# THSD4 Thrombospondin type 1 domain containing 4, Equus caballus

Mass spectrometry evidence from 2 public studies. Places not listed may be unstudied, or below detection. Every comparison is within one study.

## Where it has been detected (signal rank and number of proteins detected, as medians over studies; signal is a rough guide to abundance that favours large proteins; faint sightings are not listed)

- articular cartilage [no. 910 of 3000 (1 study)]
- superficial digital flexor tendon [no. 1700 of 4600 (1 study)]
- deep digital flexor tendon [no. 1600 of 3900 (1 study)]

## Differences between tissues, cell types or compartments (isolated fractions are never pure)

- deep digital flexor tendon vs common digital extensor tendon — Equus caballus — 3.5-fold higher (n=19)
- superficial digital flexor tendon vs common digital extensor tendon — Equus caballus — 4.5-fold higher (n=19)